Cavia porcellus Uncharacterized protein (TPM1)

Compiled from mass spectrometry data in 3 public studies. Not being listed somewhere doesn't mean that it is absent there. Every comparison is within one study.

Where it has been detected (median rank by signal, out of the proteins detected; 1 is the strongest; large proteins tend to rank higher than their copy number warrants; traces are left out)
- cochlea: rank 120 of 1300 (1 study)
- sclera: rank 670 of 6100 (1 study)
- choroid: rank 730 of 6700 (1 study)
- retina: rank 2300 of 6600 (1 study)

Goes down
- aortic constriction plus isoproterenol heart failure vs sham control — left ventricle free wall of guinea pig hearts — 1.3-fold (n=4)